**Smarcd1 – SWI/SNF-related matrix-associated actin-dependent regulator of chromatin subfamily D member 1, Mus musculus**

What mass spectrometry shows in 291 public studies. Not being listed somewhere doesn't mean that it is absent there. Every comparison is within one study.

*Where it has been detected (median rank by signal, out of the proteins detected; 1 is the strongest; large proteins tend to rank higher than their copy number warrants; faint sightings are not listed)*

retinal progenitor cells; rank 710 of 4700 (1 study)
anterior presomitic mesoderm; rank 920 of 7500 (1 study)
posterior presomitic mesoderm; rank 940 of 7400 (1 study)
spinal cord stem cell cultures; rank 780 of 4900 (1 study)
somites; rank 1000 of 7500 (1 study)
head; rank 900 of 5800 (1 study)
dentate gyrus granule cell layer; rank 750 of 3700 (1 study)
embryo; rank 950 of 5700 (1 study)
NSC-34 cells; rank 1000 of 6300 (1 study)
forebrain excitatory neurons; rank 960 of 4700 (1 study)
pluripotent stem cells; rank 1200 of 7000 (1 study)
Neuro-2a cells; rank 1300 of 6900 (3 studies, 980 to 1600)
embryonic stem cells; rank 1200 of 5000 (25 studies, middle half 1000 to 1400)
gastruloids; rank 1200 of 5000 (1 study)
blood myeloid cells; rank 1400 of 6000 (1 study)
bone marrow pro/pre-B cells; rank 1200 of 4200 (1 study)
inhibitory forebrain neurons; rank 1200 of 3800 (1 study)
neocortex; rank 1500 of 5100 (1 study)
cortical neurons (Mus musculus with West Nile virus); rank 1500 of 4800 (1 study)
cortical cultures (Mus musculus with Human alphaherpesvirus 1); rank 1400 of 4100 (1 study)
B16-F10 cells; rank 1800 of 7400 (1 study)
tail tendon; rank 1100 of 2300 (1 study)
blood progenitor cells; rank 2000 of 8300 (1 study)
cortical cultures; rank 1500 of 4200 (1 study)
cortical neurons; rank 1700 of 5800 (6 studies, 1400 to 3200)
neural progenitor cells; rank 1600 of 4600 (2 studies, 1500 to 1600)
spleen B cells; rank 1800 of 5900 (2 studies, 1600 to 1900)
activated CD4+ T cells; rank 1600 of 4600 (2 studies, 1600 to 1700)
neuroblastoma tumor; rank 2200 of 8200 (2 studies, 1300 to 3000)
embryo head; rank 2100 of 7400 (1 study)
neural stem cells; rank 1600 of 4000 (3 studies, 1500 to 3700)
bone marrow inflammatory monocytes; rank 2100 of 6700 (1 study)
CGR8 cells; rank 2000 of 6000 (1 study)
activated B cells; rank 2300 of 7800 (2 studies, 2000 to 2500)
mini-oocytes; rank 2000 of 6000 (1 study)
spermatogonia; rank 2000 of 5900 (2 studies, 2000 to 2100)
pre-B cells; rank 1500 of 3000 (2 studies, 1200 to 1800)
spermatocytes; rank 2300 of 7000 (1 study)
MH22a cells; rank 2200 of 6300 (1 study)
MIN6 cells; rank 2700 of 8300 (1 study)
embryonic cerebral cortex; rank 2300 of 6200 (2 studies, 1200 to 3400)
E0771 cells; rank 2300 of 6000 (1 study)
primary neurons; rank 2800 of 9200 (1 study)
cerebellum; rank 2200 of 5700 (8 studies, middle half 1800 to 2800)
intestinal epithelial cells; rank 2500 of 7300 (1 study)
neural retina; rank 2400 of 6200 (2 studies, 2200 to 2500)
corpus callosum; rank 2000 of 4500 (1 study)
ML-1 cells; rank 2500 of 7000 (1 study)
naive CD4+ T cells; rank 2000 of 4200 (2 studies, 1600 to 2300)
B cells; rank 2400 of 6000 (3 studies, 2000 to 2800)
CD4+ T cells; rank 2600 of 7100 (7 studies, 1700 to 3400)
hematopoietic progenitor cells; rank 2500 of 6600 (1 study)
hippocampal CA pyramidal cell layer; rank 1900 of 3800 (1 study)
preMegE bone marrow progenitors; rank 2000 of 4200 (1 study)
retina; rank 2100 of 4500 (9 studies, middle half 1400 to 2400)
forebrain; rank 2700 of 7600 (1 study)
Th2 cells; rank 2600 of 7200 (2 studies, 2500 to 2800)
hepatoma cells; rank 2900 of 8600 (1 study)
lung tumor; rank 2200 of 5000 (2 studies, 960 to 3500)
microglia; rank 2700 of 7000 (5 studies, 2200 to 4400)
induced regulatory T cells; rank 2000 of 3800 (1 study)
osteoclasts; rank 1900 of 3500 (1 study)
round spermatids; rank 2500 of 6100 (2 studies, 1900 to 3200)
cortical GFP-negative cells; rank 2100 of 3900 (2 studies)
lymph node T cells; rank 2800 of 7000 (1 study)
cerebral cortex; rank 2800 of 6600 (9 studies, middle half 2400 to 3300)
frontal cortex; rank 2600 of 5400 (2 studies, 2300 to 2800)
Pfa1 cells; rank 2200 of 4100 (1 study)
marginal zone B cells; rank 2500 of 4900 (1 study)
splenic marginal zone B cells; rank 2500 of 4900 (1 study)
B16 cells; rank 2700 of 5600 (1 study)
CD8+ T cells; rank 2900 of 6800 (9 studies, middle half 2800 to 3500)
pancreatic epithelial cells; rank 2600 of 5400 (1 study)
mesangial cells; rank 2100 of 3500 (1 study)
ovary; rank 3000 of 6900 (2 studies, 3000 to 3100)
MutuDC cells; rank 3000 of 6400 (1 study)
spinal cord neural stem cells; rank 2700 of 5400 (1 study)
pancreatic cancer organoids; rank 2700 of 5100 (1 study)
AML cells; rank 2800 of 5600 (1 study)
granulosa cells; rank 2200 of 3200 (1 study)
T cells; rank 3200 of 6800 (2 studies, 2900 to 3400)
J774A.1 cells; rank 3000 of 5900 (1 study)
kidney; rank 3300 of 7400 (6 studies, 1400 to 5500)
glomerular endothelial cells; rank 2500 of 4000 (1 study)
immortalized bone marrow-derived macrophages; rank 2900 of 5700 (2 studies, 2100 to 3800)
brown adipose tissue; rank 2800 of 5300 (2 studies, 2600 to 3100)
preCFU-E bone marrow progenitors; rank 2600 of 4400 (1 study)
striatum; rank 3200 of 6500 (3 studies, 3100 to 3800)
hippocampus; rank 3000 of 5800 (17 studies, middle half 2500 to 3300)
Ba/F3 cells; rank 2900 of 5300 (2 studies, 2200 to 3600)
cortex; rank 2900 of 5400 (2 studies, 2800 to 3100)
NIH-3T3 cells; rank 3300 of 6800 (3 studies, 2200 to 4000)
fibroblasts; rank 3200 of 6400 (2 studies, 3000 to 3500)
prefrontal cortex; rank 3200 of 6200 (3 studies, 3200 to 3800)
brain; rank 3400 of 6700 (20 studies, middle half 2800 to 4000)
dorsal root ganglion; rank 3900 of 8800 (2 studies, 3700 to 4100)
embryonic fibroblasts; rank 3500 of 6900 (9 studies, middle half 3400 to 3900)
spinal cord macrophages; rank 3800 of 8400 (1 study)
blastocyst; rank 3000 of 5100 (2 studies, 2400 to 3700)
MEF cells; rank 3000 of 5100 (1 study)
thymus; rank 3800 of 7900 (2 studies, 3200 to 4400)
spleen; rank 3900 of 7900 (6 studies, 1800 to 4500)
primary myoblasts; rank 2800 of 4100 (1 study)
tenocytes; rank 3500 of 6200 (1 study)
mIMCD-3 cells; rank 3200 of 5100 (2 studies, 2500 to 3800)
BMA3.1A7 cells; rank 3300 of 5500 (1 study)
iKras PDAC cells; rank 3200 of 5100 (1 study)
Th17 cells; rank 3500 of 6000 (1 study)
small intestine; rank 3700 of 6900 (1 study)
kidney glomerulus; rank 4200 of 8800 (1 study)
sciatic nerve; rank 3700 of 6800 (2 studies, 3500 to 3900)
natural killer cells; rank 3100 of 4600 (1 study)
splenic red pulp macrophages; rank 3700 of 6400 (1 study)
thalamus; rank 4300 of 8800 (1 study)
lung; rank 3700 of 6400 (6 studies, 1900 to 4600)
testis; rank 4100 of 7800 (4 studies, 3100 to 4500)
glomeruli; rank 4600 of 9700 (1 study)
cardiac outflow tract; rank 3700 of 6200 (1 study)
podocytes; rank 3500 of 5500 (2 studies, 2400 to 4500)
heart left ventricle; rank 3400 of 5100 (1 study)
cytotoxic T cells; rank 3900 of 6700 (4 studies, 1800 to 4000)
N9 microglia; rank 3800 of 6300 (1 study)
peritoneal macrophages; rank 3900 of 6800 (1 study)
midbrain; rank 3400 of 5100 (1 study)
colon epithelium (Mus musculus with Citrobacter rodentium); rank 3800 of 6300 (1 study)
hypothalamus; rank 3900 of 6300 (2 studies, 3700 to 4000)
cancer-associated fibroblasts; rank 3600 of 5500 (1 study)
BV-2 cells; rank 3900 of 6200 (3 studies, 2800 to 4600)
RAW264.7 cells; rank 4000 of 6200 (1 study)
γδT17 cells; rank 3900 of 6100 (1 study)
lung adenocarcinoma cells; rank 3800 of 5500 (1 study)
pancreatic islets; rank 4300 of 7200 (2 studies, 4100 to 4600)
hippocampal neurons; rank 4400 of 7300 (2 studies, 4200 to 4600)
astrocytes; rank 4500 of 6800 (2 studies, 3800 to 5100)
liver sinusoidal endothelial cells; rank 4400 of 6500 (1 study)
colon epithelial cells; rank 4800 of 7700 (1 study)
colon; rank 5300 of 8700 (2 studies, 4100 to 6500)
cultured microglia; rank 4700 of 7000 (1 study)
IMG microglial cells; rank 5000 of 7800 (2 studies, 4800 to 5300)
Hepa 1-6 cells; rank 5300 of 7800 (1 study)

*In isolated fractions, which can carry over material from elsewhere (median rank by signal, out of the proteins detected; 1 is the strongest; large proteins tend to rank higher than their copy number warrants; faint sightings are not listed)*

embryonic fibroblasts, chromatin gradient fraction 2; rank 85 of 1900 (1 study)
brain, pericentric heterochromatin; rank 240 of 2800 (1 study)
embryonic stem cells, nuclear extract; rank 280 of 3200 (2 studies, 200 to 360)
forebrain excitatory neurons, nucleus; rank 250 of 2100 (1 study)
embryonic stem cells, mitotic chromosomes; rank 340 of 3100 (1 study)
embryonic stem cells, chromatin; rank 390 of 3900 (4 studies, 310 to 610)
early differentiated embryonic stem cells, chromatin; rank 430 of 4200 (1 study)
embryonic stem cells, nucleus; rank 450 of 4200 (3 studies, 320 to 940)
pluripotent stem cells, chromatin; rank 530 of 5600 (1 study)
epiblast stem cells, chromatin; rank 470 of 4000 (1 study)
brain, nucleus; rank 430 of 3100 (1 study)
stem cells, chromatin; rank 850 of 4300 (1 study)
C2C12 cells, nucleus; rank 1500 of 5800 (1 study)

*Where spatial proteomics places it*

nucleus, including nuclear pore complex; cortical neurons
nuclear chromatin; E14TG2a cells
chromatin; E14TG2a cells

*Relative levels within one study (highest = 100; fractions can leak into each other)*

brain pericentric heterochromatin 100, brain nucleus 68, liver pericentric heterochromatin 19, liver nucleus 5
microglia 100, cultured microglia 16, BV-2 cells 16
fractions of neural stem cells: nucleus 100, whole 15, cytosol 3
olfactory bulb 100, cerebellum 78, hippocampus 65, frontal cortex 63, down to tectum 41

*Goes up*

blastocysts from C57BL/6J female x PWK/PhJ male mice, cultured in vitro from 8-cell embryos vs full-grown oocytes of C57BL/6J female mice; blastocyst vs full-grown oocyte: quantified only in Blastocyst (n=2)
EpCAM+ colonic epithelial cells sorted from distal colon of C57BL/6 mice; wild-type C. rodentium-attached cells (6 dpi) vs uninfected: 1.5x (n=3)
EpCAM+ colonic epithelial cells sorted from distal colon of C57BL/6 mice; CRM12 C. rodentium-attached cells (6 dpi) vs uninfected: 1.5x (n=3)
mouse embryonic stem cells (E14TG2a) differentiated towards epiblast-like cells; 48 h of epiblast-like cell induction vs untreated: 1.6x (n=4)
mouse E14Tg2a embryonic stem cells; epiblast-like stem cells (72 h) vs 2iL ground state: 1.5x (n=3)
mouse embryonic stem cell-derived gastruloids; 48 h vs 0 h: 1.6x (n=3)
whole lenses of postnatal day 1 C57BL/6J mice; K6W-Ub transgenic vs wild type, at postnatal day 1: 1.4x (n=3)
sorted male germ cells from mouse testis; early pachytene vs zygotene spermatocytes: 1.7x (n=3)

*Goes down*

B cells purified from lymph nodes of adult C57BL/6 mice; anti-IgM + anti-CD40 (40 h) vs naive: 1.6x (n=3)
membrane fraction of bone marrow cells from INR leukemic mice co-cultured with bone marrow endothelial cells; Compound 27 Elovl1 inhibitor (7 days) vs vehicle: 2x (n=3)
brain of C57BL/6J mice; 4 weeks vs 1 week of age: 1.5x (n=9)
kidney of C57BL/6J mice; 4 weeks vs 1 week of age: 2.5x (n=10)
whole lenses of postnatal day 1 C57BL/6J mice vs whole lenses of embryonic day 15.5 C57BL/6J mice; postnatal day 1 vs embryonic day 15.5, wild type: 1.4x (n=3)
quiescent primary lung fibroblasts from mice, grown to confluence in culture; 450 mOsm/l medium vs 350 mOsm/l control, both at 37 °C: 1.7x (n=2)
quiescent primary lung fibroblasts from mice, grown to confluence in culture; 32 °C vs 37 °C, both in 350 mOsm/l medium: 1.4x (n=2)
microdissected small cell lung cancer tumor areas from formalin-fixed lungs of RPF genetically engineered mice; cisplatin-treated repopulating lesions vs vehicle-treated central lesions: 4x (n=4)
microdissected small cell lung cancer tumor areas from formalin-fixed lungs of RPF genetically engineered mice; cisplatin-treated alveolar lesions vs vehicle-treated central lesions: 6.1x (n=3)
cultured primary mouse mast cells; IL-4 vs untreated: 1.6x (n=4)
cultured primary mouse mast cells; IL-4 and IL-33 vs untreated: 1.5x (n=4)
cultured primary mouse mast cells; IgE, IL-4 and IL-33 vs untreated: 2x (n=4)
mouse MH22a hepatoma cells; tirapazamine-resistant subline (kept in 5 µM tirapazamine) vs parental line: 1.3x (n=3)
pancreatic islets of female mice; beta-cell Vps41 knockout vs floxed control: 1.7x (n=3)
laser-capture microdissected tail tendon bundles of C57BL/6 mouse embryos; embryonic day 14.5 vs embryonic day 12.5: 8.3x (n=3)
testis of 21-month-old male C57BL/6J mice; young plasma sEV injection vs PBS injection: 2.2x (n=4)

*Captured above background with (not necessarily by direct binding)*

immunoprecipitates from brain hemispheres of newborn (P0) mice; anti-MYT1L pull-down vs IgG control, in wild-type mice: 3.3x (n=3)
immunoprecipitates from brain hemispheres of newborn (P0) mice; anti-MYT1L pull-down vs IgG control, in heterozygous Myt1l mutant mice: 4.6x (n=3)
immunoprecipitates from brain hemispheres of newborn (P0) mice; anti-MYT1L pull-down vs IgG control, in homozygous Myt1l mutant mice: 5.2x (n=3)
anti-FLAG pull-downs from nuclear extracts of mouse E14 embryonic stem cells; Mta3-FLAG pull-down vs untagged control pull-down, both after Mbd3 deletion: quantified only in Mta3 bait Mbd3 deleted (n=3, technical repeats)
mitotic lysate pellet of metaphase-arrested mouse E14Tg2a embryonic stem cells; flow-sorted mitotic chromosomes vs mitotic lysate pellet: 5.4x (n=3)
immunoprecipitates from mouse embryonic stem cells; anti-ARID1A pull-down vs IgG control pull-down: 350x (n=2)
anti-ARID1A pull-downs from mouse embryonic stem cells vs anti-rabbit IgG pull-downs from mouse embryonic stem cells; anti-ARID1A pull-down vs rabbit IgG control: 560x (n=3)
anti-NCAPH2 antibody (Bethyl A302-276A) pull-downs from mouse E14 embryonic stem cells; anti-NCAPH2 antibody pull-down vs rabbit IgG control: 1100x (n=4)
control-antibody and anti-ESRRB chromatin immunoprecipitates from crosslinked mouse E14 embryonic stem cells; anti-ESRRB IP vs control antibody IP, asynchronous cells: 11x (n=3)
streptavidin pull-downs from mouse embryonic stem cells expressing a p300 proximity-labelling fusion; biotin-labelled p300 proximity pull-down vs no-biotin control: quantified only in Plus biotin (n=6)
EU-RNA click-chemistry pull-downs from mouse embryonic stem cells; EU-labelled vs no-EU control, 2 h of NANOG degradation: 3.5x (n=3)
streptavidin pull-downs from mouse gastruloids expressing a p300 proximity-labelling fusion; biotin-labelled p300 proximity pull-down vs no-biotin control: 4.6x (n=3)

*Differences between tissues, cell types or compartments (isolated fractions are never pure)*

Mus musculus; GFP-positive interneurons vs GFP-negative cells, both from sham mice: 2.4x higher (n=6)
Mus musculus; GFP-positive interneurons vs GFP-negative cells, both sham: 1.8x higher (n=6)
Mus musculus; dentate gyrus granule cells vs CA pyramidal cells: 4.1x higher (n=2)
Mus musculus; dorsal spinal cord vs dorsal root ganglia: 1.5x lower (n=6)
Mus musculus; kidney vs brain: 1.5x lower (n=2)
Mus musculus nuclear extract; kidney vs liver, ZT4: 2.3x higher (n=3)
Mus musculus nuclear extract; kidney vs liver, ZT7: 2.8x higher (n=3)
Mus musculus nuclear extract; kidney vs liver, ZT10: 3.4x higher (n=3)
Mus musculus; liver vs brain: 1.7x lower (n=2)
mouse neural stem cells; nucleus vs whole cell input: 6.8x higher (n=4)
mouse neural stem cells; nucleus vs cytosol: 35x higher (n=4)
Mus musculus; preCFU-E vs preMegE, both wild type: 1.8x lower (n=3)
Mus musculus T-cell blasts; TIS vs parental cell lysate: 5.8x higher (n=3)
Mus musculus T-cell blasts; exosomes vs parental cell lysate: 9.1x higher (n=3)
Mus musculus T-cell blasts; TIS vs parental cell lysate: 9x higher (n=3)